## DRT102, DNA damage-repair/toleration protein DRT102 in Arabidopsis thaliana

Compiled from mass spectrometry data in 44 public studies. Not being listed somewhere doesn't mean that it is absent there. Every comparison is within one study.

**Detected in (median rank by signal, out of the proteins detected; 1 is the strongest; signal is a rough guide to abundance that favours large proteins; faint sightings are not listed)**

leaf trichomes	rank 450 of 940 (1 study)
seed	rank 1400 of 7800 (1 study)
cultured cells	rank 960 of 3500 (3 studies, 670 to 1200)
leaf epidermis (Arabidopsis thaliana with Fusarium graminearum)	rank 1300 of 3600 (1 study)
dry seed	rank 1200 of 2800 (1 study)
root	rank 1700 of 5700 (6 studies, 1300 to 2200)
leaf	rank 1500 of 3100 (5 studies, 700 to 2900)
leaf epidermis	rank 1700 of 3700 (1 study)
seedling	rank 1900 of 4700 (15 studies, middle half 1500 to 2100)
cell suspension culture	rank 2200 of 4800 (1 study)
shoot	rank 2300 of 5200 (4 studies, 1000 to 3700)
whole plant	rank 2300 of 4600 (5 studies, 1900 to 5100)
rosette	rank 2400 of 3800 (3 studies, 1700 to 2900)

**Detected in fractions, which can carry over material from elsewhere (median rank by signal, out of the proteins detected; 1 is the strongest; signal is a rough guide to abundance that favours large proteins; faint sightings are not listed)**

hypocotyl, cytosol	rank 470 of 2900 (1 study)
cell suspension culture, soluble fraction	rank 780 of 6000 (1 study)
seed, polysomes	rank 1800 of 6400 (1 study)

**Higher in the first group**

Cvi-0 vs Col-0, imbibed seeds, monosomal fraction — seeds of Arabidopsis thaliana accession Cvi-0 vs seeds of Arabidopsis thaliana accession Col-0 — 3.2× (n=3)
Cvi-0 vs Col-0, imbibed seeds, polysomal fraction — seeds of Arabidopsis thaliana accession Cvi-0 vs seeds of Arabidopsis thaliana accession Col-0 — 2.7× (n=3)
150 mM NaCl for 2 days vs untreated, in Col-0 — seedlings of Arabidopsis thaliana Col-0 — 1.7× (n=3)
carbon starvation vs control with carbon — Arabidopsis thaliana Col-0 plants — 1.6× (n=4)
nitrogen starvation vs control with nitrogen — Arabidopsis thaliana Col-0 plants — 1.7× (n=4)
nitrogen starvation vs control with nitrogen, in atg5 knockout — Arabidopsis thaliana plants — 1.6× (n=4)
nitrogen starvation vs control with nitrogen, in atg7 knockout — Arabidopsis thaliana plants — 1.6× (n=4)
nitrogen starvation vs control with nitrogen, in atg8 nine-gene mutant — Arabidopsis thaliana plants — 1.8× (n=4)

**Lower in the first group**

10 mM KNO3 vs 1 mM KNO3, in anac mutant — roots of 11-day-old Arabidopsis thaliana seedlings — 1.5× (n=3)
imbibed (48 h) vs freshly harvested seeds, polysomal fraction — seeds of Arabidopsis thaliana accession Col-0 — 4.7× (n=3)
72 h white light vs 0 h (etiolated) — whole seedlings of Arabidopsis thaliana Col-0 grown 3 days in the dark — 1.9× (n=3)
96 h white light vs 0 h (etiolated) — whole seedlings of Arabidopsis thaliana Col-0 grown 3 days in the dark — 1.9× (n=3)

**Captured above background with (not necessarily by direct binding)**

CASP1-TurboID vs plasma membrane TurboID (SYP122) — streptavidin pull-downs from roots of Arabidopsis thaliana seedlings fed biotin — quantified only in CASP1-TurboID (n=3)